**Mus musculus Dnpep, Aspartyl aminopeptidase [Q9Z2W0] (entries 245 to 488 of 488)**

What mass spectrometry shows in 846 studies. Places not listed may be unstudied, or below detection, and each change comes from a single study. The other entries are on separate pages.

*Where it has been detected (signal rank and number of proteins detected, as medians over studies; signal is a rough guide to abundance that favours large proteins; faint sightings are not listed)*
• cerebellum; no. 1200 of 3500 (10 studies, middle half 1000 to 1400)
• Y1 cells; no. 1100 of 3400 (1 study)
• Hoxb8 progenitor cells; no. 1300 of 4800 (1 study)
• hippocampus; no. 1300 of 4200 (41 studies, middle half 1100 to 1400)
• immortalized bone marrow-derived macrophages; no. 1400 of 4800 (4 studies, 850 to 2400)
• full-grown oocytes; no. 1200 of 3800 (2 studies, 1200 to 1300)
• colon secretory progenitor cells; no. 680 of 1100 (1 study)
• fetal liver HSPCs; no. 1200 of 3800 (1 study)
• back skin; no. 1200 of 3600 (1 study)
• trachea; no. 730 of 1300 (1 study)
• bone marrow pro/pre-B cells; no. 1300 of 4200 (1 study)
• pluripotent stem cells; no. 1700 of 7000 (1 study)
• cochlea; no. 740 of 1300 (1 study)
• activated CD4+ T cells; no. 1400 of 4600 (2 studies, 910 to 1900)
• macrophages; no. 1500 of 5500 (2 studies, 1300 to 1800)
• leukemia stem cells; no. 1600 of 6100 (2 studies, 1300 to 1900)
• superior mesenteric artery; no. 1000 of 2400 (1 study)
• colon enterocytes; no. 810 of 1500 (1 study)
• Pfa1 embryonic fibroblasts; no. 1100 of 2800 (1 study)
• kidney medullary cells; no. 1400 of 4200 (1 study)
• colon crypt stem cells; no. 850 of 1600 (1 study)
• J774A.1 cells; no. 1600 of 5900 (1 study)
• bone marrow-derived macrophages (Mus musculus with Mycobacterium avium); no. 1000 of 2100 (1 study)
• cultured hippocampal neurons; no. 1400 of 4400 (1 study)
• cytotoxic T cells; no. 1800 of 6600 (5 studies, 1000 to 2000)
• bone marrow neutrophils; no. 1400 of 4000 (3 studies, 1300 to 1700)
• alveolar macrophages; no. 1400 of 4000 (1 study)
• colon epithelial cells; no. 1500 of 4700 (5 studies, 1100 to 2200)
• cerebrospinal fluid; no. 950 of 1800 (1 study)
• forearm bone; no. 1800 of 6400 (1 study)
• bone marrow-derived dendritic cells (Mus musculus with Murine coronavirus); no. 1100 of 2600 (1 study)
• abscess interface (Mus musculus with Staphylococcus aureus); no. 1000 of 2200 (1 study)
• blood myeloid cells; no. 1800 of 6000 (1 study)
• Th17 cells; no. 1500 of 4600 (2 studies, 1100 to 2000)
• bone marrow; no. 1500 of 4400 (4 studies, 1100 to 1800)
• natural killer cells; no. 1600 of 4600 (1 study)
• bone marrow-derived dendritic cells; no. 1200 of 2900 (2 studies, 1100 to 1300)
• induced regulatory T cells; no. 1400 of 3800 (1 study)
• colonic mucus; no. 890 of 1500 (1 study)
• calvaria; no. 1500 of 4600 (1 study)
• gastric epithelial cells; no. 1500 of 4400 (1 study)
• colon absorptive progenitor cells; no. 930 of 1600 (1 study)
• pelvis; no. 1900 of 6100 (1 study)
• dentate gyrus; no. 1500 of 3800 (2 studies, 1200 to 1800)
• T-cell blasts; no. 1500 of 4100 (1 study)
• B cells; no. 1900 of 6000 (3 studies, 720 to 2400)
• kidney cortex; no. 980 of 1700 (1 study)
• hippocampal slice culture; no. 1000 of 1800 (1 study)
• flexor digitorum brevis muscle; no. 980 of 1700 (1 study)
• dorsal root ganglion macrophages; no. 1000 of 1900 (1 study)
• NSC-34 cells; no. 2000 of 6300 (1 study)
• hematopoietic progenitor cells; no. 2000 of 6600 (1 study)
• mast cells; no. 2000 of 6600 (1 study)
• 8-cell embryo; no. 1600 of 3900 (2 studies, 1400 to 1700)
• 4-cell embryo; no. 1500 of 3600 (2 studies, 1200 to 1800)
• B16 cells; no. 1900 of 5600 (1 study)
• BMA3.1A7 cells; no. 1900 of 5500 (1 study)
• 1-cell embryo; no. 1300 of 2500 (1 study)
• bone marrow monocytes; no. 1600 of 4100 (1 study)
• lung tumor-derived cells; no. 1100 of 1800 (1 study)
• lung neutrophils; no. 1600 of 4000 (2 studies, 1400 to 1900)
• Hoxb8-derived macrophages; no. 1700 of 4300 (1 study)
• MH22a cells; no. 2100 of 6300 (1 study)
• reticulocytes; no. 1200 of 2000 (1 study)
• medial prefrontal cortex; no. 1300 of 2400 (1 study)
• oocytes and preimplantation embryos; no. 1400 of 2600 (1 study)
• MPC3 cells; no. 1400 of 2500 (1 study)
• cortical GFP-negative cells; no. 1700 of 3900 (2 studies, 1600 to 1800)
• morula; no. 1800 of 4300 (2 studies, 1700 to 1800)
• late 2-cell embryo; no. 2000 of 5200 (2 studies, 1900 to 2100)
• splenic CD4+ T cells; no. 1100 of 1700 (1 study)
• femur; no. 2200 of 6200 (1 study)
• MII oocytes; no. 2000 of 5200 (3 studies, 1300 to 2200)
• osteoclasts; no. 1600 of 3400 (1 study)
• renal proximal tubule cells; no. 1200 of 2000 (1 study)
• ventral tegmental area; no. 1600 of 3200 (1 study)
• CT26 cells; no. 1300 of 2100 (1 study)
• Purkinje cells; no. 1500 of 2600 (1 study)
• RIL-175 cells; no. 1300 of 1900 (1 study)
• ML-1 cells; no. 2500 of 7000 (1 study)
• monocytic MDSCs; no. 1300 of 1900 (1 study)
• N9 microglia; no. 2400 of 6300 (1 study)
• intestinal crypts; no. 1900 of 4100 (1 study)
• pre-B cells; no. 1700 of 3000 (2 studies, 1600 to 1700)
• KPK cells; no. 1800 of 3700 (1 study)
• lymph node T cells; no. 2600 of 7000 (1 study)
• pancreatic ductal adenocarcinoma xenograft (Homo sapiens with Mus musculus); no. 1600 of 2800 (1 study)
• activated T cells; no. 1500 of 2300 (1 study)
• late 1-cell embryo; no. 2300 of 5200 (2 studies, 2200 to 2300)
• liver-recruited macrophages; no. 2200 of 4600 (1 study)
• Hoxb8-FL cells; no. 1700 of 2600 (1 study)
• E0771 cells; no. 2600 of 6000 (1 study)
• mammary xenograft tumor (Homo sapiens with Mus musculus); no. 3100 of 8100 (1 study)
• mixed forebrain culture; no. 2100 of 3300 (1 study)
• KP-1 cells; no. 2200 of 3600 (1 study)
• B16-F10 cells; no. 3400 of 7400 (1 study)
• hippocampal graft (Homo sapiens with Mus musculus); no. 3900 of 7600 (1 study)

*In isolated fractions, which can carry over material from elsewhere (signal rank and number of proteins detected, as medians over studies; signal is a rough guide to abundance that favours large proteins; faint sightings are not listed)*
• cortical neurons, membranes; no. 100 of 1900 (1 study)
• AML12 cells, extracellular vesicles; no. 42 of 240 (1 study)
• embryonic fibroblasts, cytoplasm; no. 130 of 2000 (1 study)
• small intestine, extracellular vesicles; no. 120 of 900 (1 study)
• SCLC cells, extracellular vesicles; no. 200 of 2300 (1 study)
• cortical cultures, culture medium; no. 240 of 2500 (1 study)
• pancreatic cancer cells, culture medium; no. 270 of 2800 (1 study)
• testis, 80S ribosomes; no. 200 of 1400 (1 study)
• retina, membranes; no. 360 of 4200 (1 study)
• skeletal muscle, cytosol; no. 230 of 1500 (1 study)
• liver, extracellular vesicles; no. 220 of 1400 (1 study)
• gonadal white adipocytes, culture medium; no. 500 of 6900 (1 study)
• primary hepatocytes, culture medium; no. 330 of 2900 (1 study)
• brain, extracellular vesicles; no. 380 of 3700 (1 study)
• cortical neuron neurites, neurites; no. 450 of 4500 (1 study)
• liver, nuclear extract; no. 540 of 6500 (1 study)
• MIN6 cells, culture medium; no. 230 of 1100 (1 study)
• liver, post-nuclear supernatant; no. 440 of 3800 (1 study)
• 9091 pancreatic cancer cells, culture medium; no. 380 of 2700 (1 study)
• cortical cultures, culture medium (Mus musculus with Human alphaherpesvirus 1); no. 370 of 2600 (1 study)
• lung, nuclear extract; no. 650 of 7400 (1 study)
• liver, cytoplasm; no. 640 of 6600 (1 study)
• 8661 pancreatic cancer cells, culture medium; no. 410 of 2600 (1 study)
• brain microvessels, microvascular fragments; no. 760 of 9100 (1 study)
• placenta, extracellular vesicles; no. 280 of 1200 (1 study)
• C2C12 cells, cytoplasm; no. 710 of 6900 (1 study)
• astrocytes, culture medium; no. 500 of 3400 (1 study)
• C2C12 myotubes, culture medium; no. 310 of 1200 (1 study)
• retina outer nuclear layer, outer nuclear layer; no. 500 of 3200 (1 study)
• Engelbreth-Holm-Swarm sarcoma, extracellular matrix; no. 360 of 1600 (1 study)
• lung, extracellular vesicles; no. 460 of 2600 (1 study)
• neocortex, 80S ribosomes; no. 430 of 2200 (1 study)
• hepatic stellate cells, cytosol; no. 510 of 3100 (1 study)
• bone marrow, cytoplasm; no. 780 of 7300 (1 study)
• bone marrow-derived macrophages, culture medium; no. 320 of 1200 (1 study)
• cortical neuron soma, soma; no. 720 of 5800 (1 study)
• embryonic fibroblasts, membranes; no. 580 of 3700 (1 study)
• iKras PDAC cells, OOPS organic phase; no. 490 of 2600 (1 study)
• retina photoreceptor segments, photoreceptor segments; no. 530 of 3000 (1 study)
• mesothelial cells, cytosol; no. 620 of 4200 (1 study)
• primary myoblasts, cytoplasm; no. 600 of 3800 (1 study)
• heart, mitochondria; no. 530 of 3000 (1 study)
• hepatocytes, culture medium; no. 360 of 1400 (1 study)
• heart left ventricle, soluble fraction; no. 610 of 3800 (1 study)
• cancer-associated fibroblasts, culture medium; no. 580 of 3400 (1 study)
• small intestinal epithelial cells, cytosol; no. 710 of 4900 (1 study)
• MC3T3-E1 cells, matrix vesicles; no. 420 of 1600 (1 study)
• iKras PDAC cells, RNA-bound proteins (OOPS interface); no. 550 of 2600 (1 study)
• brain endothelial cells, extracellular vesicles; no. 760 of 4900 (1 study)
• brown adipose tissue, mitochondria; no. 430 of 1500 (1 study)
• embryonic stem cells, cytosol; no. 660 of 3300 (1 study)
• liver, membranes; no. 720 of 3500 (1 study)
• pancreas, soluble fraction; no. 800 of 4000 (1 study)
• cerebral cortex, cytosol; no. 1200 of 8200 (1 study)
• hippocampus, cytosol; no. 1100 of 7800 (1 study)
• bone marrow neutrophils, neutrophil extracellular traps; no. 890 of 4600 (1 study)
• gastrocnemius muscle, soluble fraction; no. 940 of 4300 (1 study)
• skeletal muscle, soluble fraction; no. 830 of 3100 (1 study)
• kidney, nuclear extract; no. 1300 of 7200 (1 study)
• E0771 LM2 cells, plasma membrane; no. 900 of 3300 (1 study)
• hippocampus, synaptosomes; no. 1100 of 5000 (3 studies, 900 to 1800)
• cerebral cortex, synaptosomes; no. 1300 of 6400 (2 studies, 1000 to 1500)
• bone marrow, membranes; no. 1500 of 8500 (1 study)
• heart, membranes; no. 1000 of 3800 (2 studies, 750 to 1200)
• embryonic stem cells, nucleus; no. 1000 of 4200 (1 study)
• frontal cortex, synaptosomes; no. 900 of 3000 (1 study)
• striatum, synaptosomes; no. 1500 of 7800 (1 study)
• stem cells, chromatin; no. 1200 of 4300 (1 study)
• bone marrow neutrophils, neutrophil extracellular traps (Mus musculus with SFTS virus); no. 1200 of 4200 (1 study)
• mesothelial cells, membranes; no. 1500 of 6000 (1 study)
• cerebral cortex, synaptoneurosomes; no. 2300 of 8600 (1 study)

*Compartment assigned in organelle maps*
• cytoplasm; liver

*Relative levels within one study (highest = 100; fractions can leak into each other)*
• liver 100, brain 53, kidney 51
• liver 100, kidney 60, brain 53
• small intestine 100, heart 86, subcutaneous white adipose tissue 59, skeletal muscle 58, down to bone marrow 19
• sciatic nerve 100, paw skin 95, dorsal spinal cord 62, dorsal root ganglion 48
• fractions of neural stem cells: cytosol 100, whole 45, nucleus 9
• fractions of 4T1 cells: 2800 g pellet 100, large extracellular vesicles 81, small extracellular vesicles 45, motile vesicles 35, down to blebbisomes 24

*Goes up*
• trametinib plus nintedanib (3 days) vs untreated — secreted proteins in concentrated culture supernatant of mouse 9091 pancreatic cancer cells — 1.7-fold (n=3)
• trametinib plus nintedanib (7 days) vs untreated — secreted proteins in concentrated culture supernatant of mouse 9091 pancreatic cancer cells — 1.6-fold (n=3)
• blastocyst vs full-grown oocyte — blastocysts from C57BL/6J female x PWK/PhJ male mice, cultured in vitro from 8-cell embryos vs full-grown oocytes of C57BL/6J female mice — 2.4-fold (n=2)
• mTOR inhibitor (2 days) vs normal E4.5 — single pre-implantation mouse embryos — 1.5-fold (n=5)
• heterozygous Chchd10 mutant knock-in vs wild type — heart tissue of mice — 1.4-fold (n=4)
• Polrmt knockout vs control — Percoll-purified mitochondria from hearts of mice — 1.6-fold (n=9)
• TGFB1 vs untreated, in wild-type hepatocytes — conditioned medium (secretome) of cultured wild-type mouse hepatocytes — 1.6-fold (n=4)
• differentiated enterocyte-like state (Wnt inhibition with IWP-2) vs crypt-like state (Wnt stimulation with CHIR99021) — mini-gut organoids grown from mouse Lgr5+ intestinal stem cells in Matrigel — 2-fold (n=3)
• differentiated (Wnt inhibition, IWP-2) vs crypt-like (Wnt stimulation, CHIR99021) — mini-gut organoids grown in Matrigel from mouse Lgr5+ intestinal stem cells — 2-fold (n=3)
• IgE and IL-4 vs untreated — cultured primary mouse mast cells — 1.6-fold (n=4)
• day 21 vs day 7 of osteogenic differentiation — matrix vesicles isolated from extracellular matrix of MC3T3-E1 mouse osteoblast cultures — 1.5-fold (n=3)
• 4F mini-oocytes (day 21) vs in vivo fully grown oocytes — oocyte-like cells (mini-oocytes) induced in culture from mouse embryonic stem cells vs fully grown oocytes collected from ovaries of mice — 2.2-fold (n=3)
• 8F mini-oocytes (day 21) vs in vivo fully grown oocytes — oocyte-like cells (mini-oocytes) induced in culture from mouse embryonic stem cells vs fully grown oocytes collected from ovaries of mice — 3.1-fold (n=3)
• beta-cell Atg7 knockout vs littermate control — islets of Langerhans from young adult mice — 1.3-fold (n=3)
• zygotene vs leptotene spermatocytes — sorted male germ cells from mouse testis — 1.7-fold (n=3)

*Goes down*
• LPS + IL-4 stimulation vs naive — primary B cells from mouse lymph nodes, activated in culture — 1.8-fold (n=3)
• activated vs naive — primary B cells from mouse lymph nodes — 1.6-fold (n=3)
• anti-CD40 + IL-4 (40 h) vs naive — B cells purified from lymph nodes of adult C57BL/6 mice — 2-fold (n=3)
• anti-IgM (40 h) vs naive — B cells purified from lymph nodes of adult C57BL/6 mice — 1.7-fold (n=3)
• anti-IgM + anti-CD40 (40 h) vs naive — B cells purified from lymph nodes of adult C57BL/6 mice — 1.8-fold (n=3)
• anti-IgM + anti-CD40 + IL-4 (40 h) vs naive — B cells purified from lymph nodes of adult C57BL/6 mice — 2-fold (n=3)
• anti-IgM + IL-4 (40 h) vs naive — B cells purified from lymph nodes of adult C57BL/6 mice — 2.1-fold (n=3)
• high-fat diet vs normal chow diet — interscapular brown adipose tissue of mice — 1.3-fold (n=4)
• CD3/CD28 stimulation for 48 h vs not stimulated, Foxk1 knockout — CD8+ T cells from wild-type mice — 1.8-fold (n=4)
• wild-type C. rodentium-attached cells (6 dpi) vs uninfected — EpCAM+ colonic epithelial cells sorted from distal colon of C57BL/6 mice — 2-fold (n=3)
• CRM12 C. rodentium-attached cells (6 dpi) vs uninfected — EpCAM+ colonic epithelial cells sorted from distal colon of C57BL/6 mice — 1.7-fold (n=3)
• CYLD-deficient vs wild-type, day 3 of reprogramming — mouse embryonic fibroblasts and early iPSC colonies during reprogramming with Yamanaka factors — 1.5-fold (n=3)
• CYLD-deficient vs wild-type, day 4 of reprogramming — mouse embryonic fibroblasts and early iPSC colonies during reprogramming with Yamanaka factors — 2.2-fold (n=3)
• 48 h of epiblast-like cell induction vs untreated — mouse embryonic stem cells (E14TG2a) differentiated towards epiblast-like cells — 1.6-fold (n=4)
• 72 h of epiblast-like cell induction vs untreated — mouse embryonic stem cells (E14TG2a) differentiated towards epiblast-like cells — 1.7-fold (n=4)
• serum/LIF steady state vs 2iL ground state — mouse E14Tg2a embryonic stem cells — 2.1-fold (n=3)
• epiblast-like stem cells (72 h) vs 2iL ground state — mouse E14Tg2a embryonic stem cells — 1.9-fold (n=3)
• 2iL to serum/LIF for 3 days vs 2iL — mouse E14Tg2a embryonic stem cells — 2.2-fold (n=3)
• 2iL to serum/LIF for 7 days vs 2iL — mouse E14Tg2a embryonic stem cells — 1.8-fold (n=3)
• 2'-fucosyllactose supplementation vs none, both on a high-fat diet — faeces of mice — 2.8-fold (n=9)
• Kras G12D induction (doxycycline 24 h) vs uninduced — RNA-crosslinked protein interface fraction (OOPS) of mouse iKras pancreatic ductal adenocarcinoma cells — 1.6-fold (n=6)
• Kras G12D induction (doxycycline 24 h) vs uninduced — organic phase (non-RNA-bound) protein fraction (OOPS) of mouse iKras pancreatic ductal adenocarcinoma cells — 1.9-fold (n=8)
• high-fat diet-induced obesity vs chow-fed control — inguinal white adipose tissue of adult male C57BL/6J mice — 2.1-fold (n=5)
• wild-type Citrobacter rodentium infection vs uninfected — intestinal epithelial cells isolated from the colon of mice — 1.4-fold (n=2)
• Coxiella burnetii infection vs uninfected — extracellular vesicles from J774 mouse macrophage cultures — 1.7-fold
• osmotic stress (sucrose 450 mosm/L, 24 h) vs control medium, both mock transfected — mouse embryonic fibroblast (MEF) cells — 1.8-fold (n=5)
• osmotic stress (sucrose 450 mosm/L, 24 h) vs control medium, both Bpgm knockdown — mouse embryonic fibroblast (MEF) cells — 1.8-fold (n=5)
• 24 h activation with anti-CD3/CD28 vs resting, young mice — naive CD4+ T cells purified from spleens of mice — 1.5-fold (n=3)
• valinomycin with oleic acid vs valinomycin alone — mouse NIH-3T3 fibroblasts — 2.3-fold (n=3)
• postnatal day 10 vs day 5 — oocytes isolated from mouse ovaries — 4.4-fold (n=6)
• activated (CD11a-positive) vs control (CD11a-negative) CD4+ T cells, in P2rx7 knockout mice — flow-sorted splenic CD4+ T cells from Plasmodium chabaudi-infected mice at day 6 of infection — 1.7-fold (n=3)
• human aromatase overexpression (AROM+) vs wild type — testis of 11-month-old male mice — 1.9-fold (n=3)
• Mov10l1 conditional knockout vs littermate control — testes of adult mice — 1.9-fold (n=5)
• NHWD870 (4 mg/kg, 3 weeks) vs untreated — testis of six-week-old male C57 mice — 1.4-fold (n=3)

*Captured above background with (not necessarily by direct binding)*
• TUBA4A pull-down vs GFP alone — affinity pull-downs from cultured mouse cells — 2.4-fold (n=8)
• EdU pulse-chase (2 h) vs DMSO control with 2 h chase — streptavidin pull-downs of EdU-labelled DNA-bound proteins from murine polyomavirus-infected C57 mouse embryonic fibroblasts — 4.7-fold (n=5)
• B2 SINE 5' fragment RNA pull-down vs biotin-only pull-down — sciatic nerve axoplasm of mice, pulled down with biotinylated RNA — 2.7-fold (n=3)
• B2 SINE 3' fragment RNA pull-down vs biotin-only pull-down — sciatic nerve axoplasm of mice, pulled down with biotinylated RNA — 2.4-fold (n=3)

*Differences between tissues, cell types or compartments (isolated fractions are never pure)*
• MoVes vs large EVs — extracellular vesicles from mouse 4T1 breast cancer cells — 2.6-fold lower (n=3)
• brain capillary fraction vs whole brain lysate — Mus musculus — 2.1-fold lower (n=4)
• isolated brain endothelial cells vs full brain tissue — Mus musculus — 1.7-fold higher (n=4)
• dentate gyrus granule cells vs CA pyramidal cells — Mus musculus — 1.6-fold higher (n=2)
• nuclear extract vs cytosolic fraction — fractions of E14 mouse embryonic stem cells — 3.7-fold lower (n=2)
• RFP-positive vs reporter-negative cells — FACS-sorted cells from mouse embryonic stem cell-derived gastruloids — 1.5-fold higher (n=3)
• kidney vs liver, ZT4 — Mus musculus nuclear extract — 2.8-fold lower (n=3)
• kidney vs liver, ZT7 — Mus musculus nuclear extract — 2.7-fold lower (n=3)
• liver vs brain — Mus musculus — 1.9-fold higher (n=2)
• lung vs liver, ZT10 — Mus musculus nuclear extract — 2.5-fold lower (n=3)
• nucleus vs whole cell input — mouse neural stem cells — 5-fold lower (n=4)
• nucleus vs cytosol — mouse neural stem cells — 11-fold lower (n=4)
• pDC vs cDC1 — Mus musculus — 1.5-fold higher (n=4)
• exosomes vs parental cell lysate — Mus musculus T-cell blasts — 3-fold lower (n=3)
• TIS vs parental cell lysate — Mus musculus T-cell blasts — 4.9-fold lower (n=3)